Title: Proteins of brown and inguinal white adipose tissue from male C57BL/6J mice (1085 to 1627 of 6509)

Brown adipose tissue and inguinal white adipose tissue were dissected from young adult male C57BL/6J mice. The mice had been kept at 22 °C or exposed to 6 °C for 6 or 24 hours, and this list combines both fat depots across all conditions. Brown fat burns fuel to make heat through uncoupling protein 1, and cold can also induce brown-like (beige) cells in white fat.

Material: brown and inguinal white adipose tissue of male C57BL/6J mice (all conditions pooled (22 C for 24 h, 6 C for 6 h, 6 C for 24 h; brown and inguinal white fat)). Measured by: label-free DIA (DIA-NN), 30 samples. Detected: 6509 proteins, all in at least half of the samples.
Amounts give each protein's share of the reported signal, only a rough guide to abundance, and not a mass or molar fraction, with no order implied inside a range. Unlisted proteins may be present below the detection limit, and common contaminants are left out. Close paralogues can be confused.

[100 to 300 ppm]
- ATP-binding cassette sub-family E member 1 (Abce1)
- Beta-centractin (Actr1b)
- Acylphosphatase-1 (Acyp1)
- Adenylosuccinate lyase (Adsl)
- Aldo-keto reductase family 1 member B7 (Akr1b7)
- AP-2 complex subunit mu (Ap2m1)
- Acylamino-acid-releasing enzyme (Apeh)
- Beta-2-glycoprotein 1 (Apoh)
- ATP synthase mitochondrial F1 complex assembly factor 2 (Atpaf2)
- B-cell receptor-associated protein 31 (Bcap31)
- Biliverdin reductase A (Blvra)
- Bisphosphoglycerate mutase (Bpgm)
- eIF5-mimic protein 2 (Bzw1)
- Complement C4-B (C4b)
- Complement component C7 (C7)
- OX-2 membrane glycoprotein (Cd200)
- CMRF35-like molecule 9 (Cd300lg)
- Complement factor B (Cfb)
- C-type lectin domain family 10 member A (Clec10a)
- Carboxymethylenebutenolidase homolog (Cmbl)
- UMP-CMP kinase 2, mitochondrial (Cmpk2)
- COP9 signalosome complex subunit 6 (Cops6)
- Coactosin-like protein (Cotl1)
- Cytochrome c oxidase subunit 7A2, mitochondrial (Cox7a2)
- Copine-1 (Cpne1)
- Chondroitin sulfate proteoglycan 4 (Cspg4)
- C-terminal-binding protein 1 (Ctbp1)
- Cytoplasmic FMR1-interacting protein 1 (Cyfip1)
- Putative hydrolase DDAH2 (Ddah2)
- Triacylglycerol hydrolase DDHD2 (Ddhd2)
- D-glutamate cyclase, mitochondrial (Dglucy)
- Dehydrogenase/reductase SDR family member 1 (Dhrs1)
- Disks large homolog 1 (Dlg1)
- DnaJ homolog subfamily A member 1 (Dnaja1)
- Dihydropyrimidinase-related protein 3 (Dpysl3)
- Eukaryotic translation initiation factor 2 subunit 3, X-linked (Eif2s3x)
- Eukaryotic translation initiation factor 3 subunit A (Eif3a)
- Eukaryotic translation initiation factor 4 gamma 1 (Eif4g1)
- Elongator complex protein 3 (Elp3)
- ER membrane protein complex subunit 6 (Emc6)
- Endonuclease G, mitochondrial (Endog)
- Ectonucleoside triphosphate diphosphohydrolase 2 (Entpd2)
- Epoxide hydrolase 1 (Ephx1)
- Eukaryotic peptide chain release factor subunit 1 (Etf1)
- Phenylalanine--tRNA ligase beta subunit (Farsb)
- Fermitin family homolog 2 (Fermt2)
- Fetuin-B (Fetub)
- FAD synthase (Flad1)
- Filamin-B (Flnb)
- Elongation factor G, mitochondrial (Gfm1)
- Growth hormone-inducible transmembrane protein (Ghitm)
- Guanine nucleotide-binding protein G(i) subunit alpha-3 (Gnai3)
- Aspartate aminotransferase, cytoplasmic (Got1)
- Glycerol-3-phosphate acyltransferase 1, mitochondrial (Gpam)
- Glutathione reductase, mitochondrial (Gsr)
- H-2 class I histocompatibility antigen, Q10 alpha chain (H2-Q10)
- Histone deacetylase 2 (Hdac2)
- Hepatoma-derived growth factor (Hdgf)
- Transcription factor HIVEP2 (Hivep2)
- Hexokinase-1 (Hk1)
- Signal peptide peptidase (Hm13)
- Hydroxymethylglutaryl-CoA lyase, mitochondrial (Hmgcl)
- Heterogeneous nuclear ribonucleoprotein F (Hnrnpf)
- Heterogeneous nuclear ribonucleoprotein L (Hnrnpl)
- GTPase HRas (Hras)
- Heat shock-related 70 kDa protein 2 (Hspa2)
- Isoleucine--tRNA ligase, cytoplasmic (Iars1)
- Ig gamma-1 chain C region secreted form (Ighg1)
- Immunoglobulin heavy constant gamma 3 (Ighg3)
- Interleukin-1 receptor accessory protein (Il1rap)
- Scaffold protein ILK (Ilk)
- Ras GTPase-activating-like protein IQGAP1 (Iqgap1)
- Lysine--tRNA ligase (Kars1)
- BTB/POZ domain-containing protein KCTD12 (Kctd12)
- KH domain-containing, RNA-binding, signal transduction-associated protein 1 (Khdrbs1)
- Lysosome-associated membrane glycoprotein 1 (Lamp1)
- Galectin-3 (Lgals3)
- LIM and senescent cell antigen-like-containing domain protein 1 (Lims1)
- Protein ERGIC-53 (Lman1)
- Leucine-rich repeat and calponin homology domain-containing protein 1 (Lrch1)
- Prolow-density lipoprotein receptor-related protein 1 (Lrp1)
- Alpha-2-macroglobulin receptor-associated protein (Lrpap1)
- Lysophospholipase-like protein 1 (Lyplal1)
- Protein mago nashi homolog (Magoh/Magohb)
- Microtubule-associated protein 1 light chain 3 alpha (Map1lc3a)
- Dual specificity mitogen-activated protein kinase kinase 1 (Map2k1)
- Glutathione S-transferase 3, mitochondrial (Mgst3)
- Large ribosomal subunit protein bL19m (Mrpl19)
- Large ribosomal subunit protein uL22m (Mrpl22)
- Large ribosomal subunit protein uL4m (Mrpl4)
- Small ribosomal subunit protein mS34 (Mrps34)
- Cytochrome b (Mt-Cyb)
- Mitochondrial fission process protein 1 (Mtfp1)
- Myosin-10 (Myh10)
- Myosin light chain 1/3, skeletal muscle isoform (Myl1)
- Nucleosome assembly protein 1-like 4 (Nap1l4)
- ATP-dependent (S)-NAD(P)H-hydrate dehydratase (Naxd)
- Protein NDRG2 (Ndrg2)
- Protein NDRG3 (Ndrg3)
- NADH dehydrogenase [ubiquinone] 1 alpha subcomplex assembly factor 3 (Ndufaf3)
- Nucleoside diphosphate kinase 3 (Nme3)
- BOS complex subunit NOMO1 (Nomo1)
- Puromycin-sensitive aminopeptidase (Npepps)
- Vesicle-fusing ATPase (Nsf)
- NSFL1 cofactor p47 (Nsfl1c)
- OCIA domain-containing protein 1 (Ociad1)
- Alpha-1-acid glycoprotein 1 (Orm1)
- Platelet-activating factor acetylhydrolase IB subunit beta (Pafah1b1)
- [Pyruvate dehydrogenase (acetyl-transferring)] kinase isozyme 1, mitochondrial (Pdk1)
- Peroxisomal biogenesis factor 3 (Pex3)
- ATP-dependent 6-phosphofructokinase, muscle type (Pfkm)
- Phosphoglycerate kinase 2 (Pgk2)
- Phosphatidylinositol 4-kinase alpha (Pi4ka)
- Protein phosphatase 1A (Ppm1a)
- Protoporphyrinogen oxidase (Ppox)
- Palmitoyl-protein thioesterase 1 (Ppt1)
- Guanine nucleotide-exchange factor SEC12 (Preb)
- Ribose-phosphate pyrophosphokinase 1 (Prps1)
- Phosphoribosyl pyrophosphate synthase-associated protein 1 (Prpsap1)
- Prosaposin (Psap)
- Proteasome subunit beta type-10 (Psmb10)
- Proteasome subunit beta type-5 (Psmb5)
- Proteasome subunit beta type-7 (Psmb7)
- Proteasome subunit beta type-8 (Psmb8)
- Proteasome subunit beta type-9 (Psmb9)
- 26S proteasome non-ATPase regulatory subunit 11 (Psmd11)
- 26S proteasome non-ATPase regulatory subunit 12 (Psmd12)
- 26S proteasome non-ATPase regulatory subunit 13 (Psmd13)
- 26S proteasome non-ATPase regulatory subunit 3 (Psmd3)
- 26S proteasome non-ATPase regulatory subunit 7 (Psmd7)
- Small ribosomal subunit protein mS39 (Ptcd3)
- Prostaglandin reductase 2 (Ptgr2)
- Serine/threonine-protein phosphatase 2A activator (Ptpa)
- Tyrosine-protein phosphatase non-receptor type 11 (Ptpn11)
- Parvalbumin alpha (Pvalb)
- Pyrroline-5-carboxylate reductase 3 (Pycr3)
- Ras-related protein Rab-10 (Rab10)
- Ras-related protein Rab-21 (Rab21)
- Ras-related protein Rab-3D (Rab3d)
- Ras-related protein Rab-8A (Rab8a)
- Ras-related protein Rab-9A (Rab9a)
- UV excision repair protein RAD23 homolog B (Rad23b)
- Ran-specific GTPase-activating protein (Ranbp1)
- Protein RER1 (Rer1)
- All-trans-retinol 13,14-reductase (Retsat)
- Mitochondrial Rho GTPase 1 (Rhot1)
- Aminopeptidase B (Rnpep)
- Large ribosomal subunit protein eL32 (Rpl32)
- Large ribosomal subunit protein uL6 (Rpl9)
- Small ribosomal subunit protein eS27-like (Rps27l)
- Ras-related GTP-binding protein C (Rragc)
- RNA-splicing ligase RtcB homolog (Rtcb)
- Protein S100-A11 (S100a11)
- Protein transport protein Sec31A (Sec31a)
- Septin-9 (Septin9)
- Beta-sarcoglycan (Sgcb)
- SRA stem-loop-interacting RNA-binding protein, mitochondrial (Slirp)
- Small nuclear ribonucleoprotein Sm D1 (Snrpd1)
- Sorting nexin-5 (Snx5)
- SPARC (Sparc)
- Serine/arginine-rich splicing factor 7 (Srsf7)
- Stomatin (Stom)
- Dolichyl-diphosphooligosaccharide--protein glycosyltransferase subunit STT3A (Stt3a)
- Sulfotransferase 1A1 (Sult1a1)
- TAF6-like RNA polymerase II p300/CBP-associated factor-associated factor 65 kDa subunit 6L (Taf6l)
- Transport and Golgi organization 2 homolog (Tango2)
- Thy-1 membrane glycoprotein (Thy1)
- Mitochondrial import inner membrane translocase subunit Tim13 (Timm13)
- Transmembrane protein 120A (Tmem120a)
- Transmembrane protein 65 (Tmem65)
- Lamina-associated polypeptide 2, isoforms beta/delta/epsilon/gamma (Tmpo)
- Mitochondrial import receptor subunit TOM70 (Tomm70)
- Tpm3 protein (Tpm3)
- Tubulin beta-6 chain (Tubb6)
- Twinfilin-1 (Twf1)
- UDP-N-acetylhexosamine pyrophosphorylase (Uap1)
- NEDD8-conjugating enzyme Ubc12 (Ube2m)
- Ubiquitin carboxyl-terminal hydrolase 14 (Usp14)
- Ubiquitin carboxyl-terminal hydrolase 5 (Usp5)
- von Willebrand factor A domain-containing protein 5A (Vwa5a)

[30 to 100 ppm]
- Alanine--tRNA ligase, cytoplasmic (Aars1)
- Mitochondrial potassium channel ATP-binding subunit (Abcb8)
- Palmitoyl-protein thioesterase ABHD10, mitochondrial (Abhd10)
- Lysophosphatidylserine lipase ABHD12 (Abhd12)
- Protein ABHD15 (Abhd15)
- Angiotensin-converting enzyme (Ace)
- Apoptotic chromatin condensation inducer in the nucleus (Acin1)
- Malonate--CoA ligase ACSF3, mitochondrial (Acsf3)
- Actin-like protein 6A (Actl6a)
- N-acyl-aromatic-L-amino acid amidohydrolase (carboxylate-forming) (Acy3)
- AarF domain-containing protein kinase 1 (Adck1)
- Alpha-adducin (Add1)
- Adenylosuccinate synthetase isozyme 2 (Adss2)
- Afadin (Afdn)
- N(4)-(beta-N-acetylglucosaminyl)-L-asparaginase (Aga)
- Putative adenosylhomocysteinase 3 (Ahcyl2)
- Aminoacyl tRNA synthase complex-interacting multifunctional protein 1 (Aimp1)
- Aflatoxin B1 aldehyde reductase member 2 (Akr7a2)
- RAC-beta serine/threonine-protein kinase (Akt2)
- Alpha-aminoadipic semialdehyde dehydrogenase (Aldh7a1)
- tRNA endonuclease ANKZF1 (Ankzf1)
- Aminopeptidase N (Anpep)
- Annexin A11 (Anxa11)
- AP-1 complex subunit mu-1 (Ap1m1)
- AP-2 complex subunit sigma (Ap2s1)
- AP-3 complex subunit beta-1 (Ap3b1)
- DNA repair nuclease/redox regulator APEX1 (Apex1)
- Apoptosis inhibitor 5 (Api5)
- Apolipoprotein D (Apod)
- Apolipoprotein M (Apom)
- Aquaporin-7 (Aqp7)
- Coatomer subunit delta (Arcn1)
- ADP-ribosylation factor 6 (Arf6)
- Rho GTPase-activating protein 1 (Arhgap1)
- Actin-related protein 2/3 complex subunit 3 (Arpc3)
- Ecto-ADP-ribosyltransferase 3 (Art3)
- Aspartoacylase (Aspa)
- 60 kDa lysophospholipase (Aspg)
- Plasma membrane calcium-transporting ATPase 4 (Atp2b4)
- V-type proton ATPase subunit E 1 (Atp6v1e1)
- V-type proton ATPase subunit F (Atp6v1f)
- Ataxin-2 (Atxn2)
- Basal cell adhesion molecule (Bcam)
- Transcription factor BTF3 homolog 4 (Btf3l4)
- Butyrophilin-like protein 9 (Btnl9)
- Complement component C8 alpha chain (C8a)
- Complement component C8 gamma chain (C8g)
- Calcium-binding protein 39 (Cab39)
- Calcyclin-binding protein (Cacybp)
- Calcium/calmodulin-dependent protein kinase type II subunit delta (Camk2d)
- Calpain-1 catalytic subunit (Capn1)
- Carbonyl reductase [NADPH] 3 (Cbr3)
- CD9 antigen (Cd9)
- CDP-diacylglycerol--inositol 3-phosphatidyltransferase (Cdipt)
- Cyclin-dependent kinase 5 (Cdk5)
- Centromere protein V (Cenpv)
- Carboxylic ester hydrolase (Ces2g)
- Complement factor I (Cfi)
- Cofilin-2 (Cfl2)
- MICOS complex subunit Mic25 (Chchd6)
- Cytoskeleton-associated protein 4 (Ckap4)
- CLIP-associating protein 1 (Clasp1)
- Chloride intracellular channel protein 4 (Clic4)
- Mitochondrial disaggregase (Clpb)
- ATP-dependent clpX-like chaperone, mitochondrial (Clpx)
- Clusterin (Clu)
- Cytochrome c oxidase assembly factor 7 (Coa7)
- Coatomer subunit gamma-1 (Copg1)
- COP9 signalosome complex subunit 2 (Cops2)
- COP9 signalosome complex subunit 4 (Cops4)
- COP9 signalosome complex subunit 7a (Cops7a)
- Coatomer subunit zeta-1 (Copz1)
- Coenzyme Q10A (Coq10a)
- NADPH-dependent 3-demethoxyubiquinone 3-hydroxylase, mitochondrial (Coq7)
- Coronin-1A (Coro1a)
- Carboxypeptidase N subunit 2 (Cpn2)
- Copine-3 (Cpne3)
- Carboxypeptidase Q (Cpq)
- Complement component receptor 1-like protein (Cr1l)
- Cysteine-rich protein 1 (Crip1)
- Quinone oxidoreductase (Cryz)
- Exportin-2 (Cse1l)
- Cystatin-C (Cst3)
- Catenin alpha-1 (Ctnna1)
- Catenin delta-1 (Ctnnd1)
- Cathepsin Z (Ctsz)
- Src substrate cortactin (Cttn)
- Cytoglobin (Cygb)
- Dynactin subunit 1 (Dctn1)
- Dynactin subunit 3 (Dctn3)
- Probable ATP-dependent RNA helicase DDX17 (Ddx17)
- Spliceosome RNA helicase Ddx39b (Ddx39b)
- Derlin-1 (Derl1)
- Deoxyguanosine kinase, mitochondrial (Dguok)
- DnaJ homolog subfamily A member 2 (Dnaja2)
- DnaJ homolog subfamily C member 11 (Dnajc11)
- Dystonin (Dst)
- 3-beta-hydroxysteroid-Delta(8),Delta(7)-isomerase (Ebp)
- Protein EFR3 homolog A (Efr3a)
- EH domain-containing protein 4 (Ehd4)
- Eukaryotic translation initiation factor 2 subunit 2 (Eif2s2)
- Eukaryotic translation initiation factor 3 subunit B (Eif3b)
- Eukaryotic translation initiation factor 3 subunit C (Eif3c)
- Eukaryotic translation initiation factor 3 subunit D (Eif3d)
- Eukaryotic translation initiation factor 3 subunit E (Eif3e)
- Eukaryotic translation initiation factor 3 subunit G (Eif3g)
- Eukaryotic translation initiation factor 3 subunit J-A (Eif3j1)
- Eukaryotic translation initiation factor 3 subunit K (Eif3k)
- Eukaryotic initiation factor 4A-III (Eif4a3)
- Eukaryotic translation initiation factor 4B (Eif4b)
- Eukaryotic translation initiation factor 5 (Eif5)
- Eukaryotic translation initiation factor 5B (Eif5b)
- Eukaryotic translation initiation factor 6 (Eif6)
- Embigin (Emb)
- ER membrane protein complex subunit 1 (Emc1)
- ER membrane protein complex subunit 8 (Emc8)
- Beta-enolase (Eno3)
- Ectonucleoside triphosphate diphosphohydrolase 1 (Entpd1)
- Band 4.1-like protein 1 (Epb41l1)
- Bifunctional glutamate/proline--tRNA ligase (Eprs1)
- Endoplasmic reticulum aminopeptidase 1 (Erap1)
- Endoplasmic reticulum-Golgi intermediate compartment protein 1 (Ergic1)
- Endoplasmic reticulum metallopeptidase 1 (Ermp1)
- Endoplasmic reticulum resident protein 44 (Erp44)
- Persulfide dioxygenase ETHE1, mitochondrial (Ethe1)
- Prothrombin (F2)
- FAS-associated factor 2 (Faf2)
- Oxaloacetate tautomerase FAHD1, mitochondrial (Fahd1)
- Protein FAM210A (Fam210a)
- F-box only protein 6 (Fbxo6)
- Peptidyl-prolyl cis-trans isomerase FKBP4 (Fkbp4)
- Peptidyl-prolyl cis-trans isomerase FKBP8 (Fkbp8)
- Peptidyl-prolyl cis-trans isomerase FKBP9 (Fkbp9)
- Ketosamine-3-kinase (Fn3krp)
- Far upstream element-binding protein 1 (Fubp1)
- RNA-binding protein FXR1 (Fxr1)
- Galactokinase (Galk1)
- N-acetylgalactosamine kinase (Galk2)
- Polypeptide N-acetylgalactosaminyltransferase (Galntl6)
- Growth arrest-specific protein 1 (Gas1)
- ATPase GET3 (Get3)
- Glutaredoxin-related protein 5, mitochondrial (Glrx5)
- Ganglioside GM2 activator (Gm2a)
- Glia maturation factor beta (Gmfb)
- GMP synthase [glutamine-hydrolyzing] (Gmps)
- Eukaryotic peptide chain release factor GTP-binding subunit ERF3A (Gspt1)
- Glutathione S-transferase theta-2 (Gstt2)
- Histone H2A type 1-B (H2ac4/H2ac6/H2ac7/…)
- MAb 44B1 heavy chain (HC)
- Haloacid dehalogenase-like hydrolase domain-containing protein 3 (Hdhd3)
- Haloacid dehalogenase-like hydrolase domain-containing 5 (Hdhd5)
- Heterogeneous nuclear ribonucleoprotein H2 (Hnrnph2)
- Heterogeneous nuclear ribonucleoprotein U-like protein 2 (Hnrnpul2)
- Hippocalcin-like protein 1 (Hpcal1)
- Estradiol 17-beta-dehydrogenase 11 (Hsd17b11)
- Heat shock 70 kDa protein 12A (Hspa12a)
- Heat shock 70 kDa protein 1B (Hspa1b/Hspa1a)
- Insulin-degrading enzyme (Ide)
- Immediate early response 3-interacting protein 1 (Ier3ip1)
- Immunoglobulin heavy constant gamma 2B (Ighg2b)
- Inositol monophosphatase 2 (Impa2)
- Inosine-5'-monophosphate dehydrogenase 2 (Impdh2)
- Inhibitor of carbonic anhydrase (Inhca)
- Indolethylamine N-methyltransferase (Inmt)
- Iron-sulfur cluster assembly 2 homolog, mitochondrial (Isca2)
- Isochorismatase domain-containing protein 2A (Isoc2a)
- Integrin alpha-6 (Itga6)
- Integrin beta-2 (Itgb2)
- Inter-alpha-trypsin inhibitor heavy chain H1 (Itih1)
- Inosine triphosphate pyrophosphatase (Itpa)
- KN motif and ankyrin repeat domain-containing protein 2 (Kank2)
- Far upstream element-binding protein 2 (Khsrp)
- Kelch domain-containing protein 7A (Klhdc7a)
- Trans-L-3-hydroxyproline dehydratase (L3hypdh)
- Endoribonuclease LACTB2 (Lactb2)
- Lysosome-associated membrane glycoprotein 2 (Lamp2)
- Probable leucine--tRNA ligase, mitochondrial (Lars2)
- Delta(14)-sterol reductase LBR (Lbr)
- Lipid droplet-associated hydrolase (Ldah)
- Galectin-12 (Lgals12)
- Galectin-3-binding protein (Lgals3bp)
- Lamin-B2 (Lmnb2)
- Lysophospholipid acyltransferase 5 (Lpcat3)
- Phosphatidate phosphatase LPIN1 (Lpin1)
- Lipoma-preferred partner homolog (Lpp)
- Protein LSM12 (Lsm12)
- U6 snRNA-associated Sm-like protein LSm3 (Lsm3)
- Lipolysis-stimulated lipoprotein receptor (Lsr)
- Protein LZIC (Lzic)
- Cation-dependent mannose-6-phosphate receptor (M6pr)
- Microtubule-associated protein 1S (Map1s)
- Mitogen-activated protein kinase 1 (Mapk1)
- Mitogen-activated protein kinase 14 (Mapk14)
- Mitogen-activated protein kinase 3 (Mapk3)
- MAP kinase-activated protein kinase 2 (Mapkapk2)
- Microtubule-associated protein RP/EB family member 1 (Mapre1)
- Myristoylated alanine-rich C-kinase substrate (Marcks)
- Mannan-binding lectin serine protease 2 (Masp2)
- Methionine adenosyltransferase 2 subunit beta (Mat2b)
- Malignant T-cell-amplified sequence 1 (Mcts1)
- Protein MEMO1 (Memo1)
- LRP chaperone MESD (Mesd)
- Mitofusin-2 (Mfn2)
- Macrophage migration inhibitory factor (Mif)
- Methylmalonic aciduria type A homolog, mitochondrial (Mmaa)
- Mitochondrial inner membrane protein Mpv17 (Mpv17)
- Large ribosomal subunit protein uL11m (Mrpl11)
- Large ribosomal subunit protein bL21m (Mrpl21)
- Large ribosomal subunit protein uL24m (Mrpl24)
- Large ribosomal subunit protein mL37 (Mrpl37)
- Small ribosomal subunit protein uS10m (Mrps10)
- Small ribosomal subunit protein bS21m (Mrps21)
- Small ribosomal subunit protein mS22 (Mrps22)
- Small ribosomal subunit protein mS23 (Mrps23)
- Large ribosomal subunit protein mL65 (Mrps30)
- Small ribosomal subunit protein mS33 (Mrps33)
- S-methyl-5'-thioadenosine phosphorylase (Mtap)
- Protein LYRIC (Mtdh)
- Major urinary protein 5 (Mup14)
- Myeloid-associated differentiation marker (Myadm)
- MYG1 exonuclease (Myg1)
- Alpha-soluble NSF attachment protein (Napa)
- Acyl carrier protein, mitochondrial (Ndufab1)
- Complex I intermediate-associated protein 30, mitochondrial (Ndufaf1)
- NADH dehydrogenase [ubiquinone] 1 alpha subcomplex assembly factor 4 (Ndufaf4)
- Cysteine desulfurase (Nfs1)
- NHL repeat-containing protein 2 (Nhlrc2)
- NIF3-like protein 1 (Nif3l1)
- N-myc-interactor (Nmi)
- Nicotinamide/nicotinic acid mononucleotide adenylyltransferase 1 (Nmnat1)
- Glycylpeptide N-tetradecanoyltransferase 1 (Nmt1)
- Nucleolar protein 3 (Nol3)
- Probable aminopeptidase NPEPL1 (Npepl1)
- Nucleophosmin (Npm1)
- Nuclear migration protein nudC (Nudc)
- UDP-N-acetylglucosamine--peptide N-acetylglucosaminyltransferase 110 kDa subunit (Ogt)
- Osteoclast-stimulating factor 1 (Ostf1)
- Oxidoreductase NAD-binding domain-containing protein 1 (Oxnad1)
- 3-oxoacyl-[acyl-carrier-protein] synthase, mitochondrial (Oxsm)
- Proliferation-associated protein 2G4 (Pa2g4)
- Protein kinase C and casein kinase substrate in neurons protein 2 (Pacsin2)
- Bifunctional phosphoribosylaminoimidazole carboxylase/phosphoribosylaminoimidazole succinocarboxamide synthetase (Paics)
- PALM2-AKAP2 fusion protein (Pakap)
- Poly [ADP-ribose] polymerase 1 (Parp1)
- Pterin-4-alpha-carbinolamine dehydratase 2 (Pcbd2)
- Poly(rC)-binding protein 1 (Pcbp1)
- Poly(rC)-binding protein 2 (Pcbp2)
- Protein-L-isoaspartate(D-aspartate) O-methyltransferase (Pcmt1)
- PDZ and LIM domain protein 5 (Pdlim5)
- Phosphopentomutase (Pgm2)
- Glycerol-3-phosphate phosphatase (Pgp)
- Phosphatidylinositol 4-phosphate 3-kinase C2 domain-containing subunit alpha (Pik3c2a)
- Presequence protease, mitochondrial (Pitrm1)
- Phospholipase A and acyltransferase 3 (Plaat3)
- Plectin (Plec)
- Perilipin-2 (Plin2)
- Phospholipid phosphatase 3 (Plpp3)
- Mitochondrial-processing peptidase subunit alpha (Pmpca)
- Mitochondrial-processing peptidase subunit beta (Pmpcb)
- Podocan (Podn)
- Polymerase delta-interacting protein 2 (Poldip2)
- Serum paraoxonase/arylesterase 1 (Pon1)
- Protein phosphatase 1B (Ppm1b)
- Protein phosphatase 1G (Ppm1g)
- Protein phosphatase methylesterase 1 (Ppme1)
- Pre-mRNA-processing factor 19 (Prpf19)
- ribose-phosphate diphosphokinase (Prps1l1)
- Periaxin (Prx)
- Prostamide/prostaglandin F synthase (Prxl2b)
- 26S proteasome non-ATPase regulatory subunit 1 (Psmd1)
- 26S proteasome non-ATPase regulatory subunit 10 (Psmd10)
- 26S proteasome non-ATPase regulatory subunit 4 (Psmd4)
- 26S proteasome non-ATPase regulatory subunit 5 (Psmd5)
- 26S proteasome non-ATPase regulatory subunit 6 (Psmd6)
- 26S proteasome non-ATPase regulatory subunit 9 (Psmd9)
- Phosphoserine phosphatase (Psph)
- Parathymosin (Ptms)
- Transcriptional regulator protein Pur-beta (Purb)
- Glycogen phosphorylase, muscle form (Pygm)
- Queuosine 5'-phosphate N-glycosylase/hydrolase (QNG1)
- Sulfhydryl oxidase 1 (Qsox1)
- Ras-related protein Ral-A (Rala)
- Ras-related protein Rap-2c (Rap2c)
- Arginine--tRNA ligase, cytoplasmic (Rars1)
- Serine hydrolase RBBP9 (Rbbp9)
- Radixin (Rdx)
- Receptor accessory protein 5 (Reep5)
- Resistin (Retn)
- Mitochondrial Rho GTPase 2 (Rhot2)
- 2-iminobutanoate/2-iminopropanoate deaminase (Rida)
- Large ribosomal subunit protein eL30 (Rpl30)
- Large ribosomal subunit protein uL2 (Rpl8)
- Ribosomal protein S6 kinase alpha-3 (Rps6ka3)
- Ras-related GTP-binding protein A (Rraga)
- Ribosomal RNA processing protein 1 homolog B (Rrp1b)
- RuvB-like 1 (Ruvbl1)
- Ribosome maturation protein SBDS (Sbds)
- Saccharopine dehydrogenase-like oxidoreductase (Sccpdh)
- Epimerase family protein SDR39U1 (Sdr39u1)
- SEC23-interacting protein (Sec23ip)
- SEC24 homolog C, COPII coat complex component (Sec24c)
- Protein transport protein Sec61 subunit beta (Sec61b)
- Selenoprotein H (Selenoh)
- Selenide, water dikinase 2 (Sephs2)
- Septin-8 (Septin8)
- SERPINE1 mRNA-binding protein 1 (Serbp1)
- Serine hydrolase-like protein (Serhl)
- Serine protease inhibitor A3N (Serpina3n)
- Heparin cofactor 2 (Serpind1)
- Splicing factor 3B subunit 2 (Sf3b2)
- Sideroflexin-3 (Sfxn3)
- Endophilin-B2 (Sh3glb2)
- Sialoadhesin (Siglec1)
- Solute carrier family 22 member 3 (Slc22a3)
- Structural maintenance of chromosomes protein 1A (Smc1a)
- U1 small nuclear ribonucleoprotein A (Snrpa)
- NHP2-like protein 1 (Snu13)
- Sorbin and SH3 domain-containing protein 2 (Sorbs2)
- Sorbitol dehydrogenase (Sord)
- Sortilin (Sort1)
- Signal peptidase complex subunit 1 (Spcs1)
- Signal peptidase complex subunit 2 (Spcs2)
- Spectrin alpha chain, erythrocytic 1 (Spta1)
- Spermidine synthase (Srm)
- Translocon-associated protein subunit delta (Ssr4)
- Signal transducer and activator of transcription 1 (Stat1)
- Signal transducer and activator of transcription 5A (Stat5a)
- Serine/threonine-protein kinase 24 (Stk24)
- Syntaxin-7 (Stx7)
- Protein SGT1 homolog (Sugt1)
- Nesprin-1 (Syne1)
- Tax1-binding protein 3 (Tax1bp3)
- TBC1 domain family member 4 (Tbc1d4)
- Tubulin-specific chaperone A (Tbca)
- Tubulin-folding cofactor B (Tbcb)
- Transducin beta-like protein 2 (Tbl2)
- Telomeric repeat-binding factor 2-interacting protein 1 (Terf2ip)
- Transcription factor A, mitochondrial (Tfam)
- PB1 domain-containing protein (Tfg)
- Triokinase/FMN cyclase (Tkfc)
- Talin-2 (Tln2)
- Transmembrane 9 superfamily member 4 (Tm9sf4)
- Transmembrane emp24 domain-containing protein 9 (Tmed9)
- Transmembrane protein 33 (Tmem33)
- Transmembrane protein 70, mitochondrial (Tmem70)
- Tensin-2 (Tns2)
- DNA topoisomerase 1 (Top1)
- Tumor protein D54 (Tpd52l2)
- CCA tRNA nucleotidyltransferase 1, mitochondrial (Trnt1)
- Elongation factor Ts, mitochondrial (Tsfm)
- Translin (Tsn)
- Thioredoxin domain-containing protein 5 (Txndc5)
- Thioredoxin reductase 2, mitochondrial (Txnrd2)
- Ubiquitin carboxyl-terminal hydrolase isozyme L3 (Uchl3)
- Ubiquitin-fold modifier-conjugating enzyme 1 (Ufc1)
- General vesicular transport factor p115 (Uso1)
- Vasodilator-stimulated phosphoprotein (Vasp)
- Pantetheinase (Vnn1)
- Vacuolar protein-sorting-associated protein 25 (Vps25)
- Tryptophan--tRNA ligase, mitochondrial (Wars2)
- Xin actin-binding repeat-containing protein 2 (Xirp2)
- Synaptobrevin homolog YKT6 (Ykt6)
- Zinc finger CCHC domain-containing protein 8 (Zcchc8)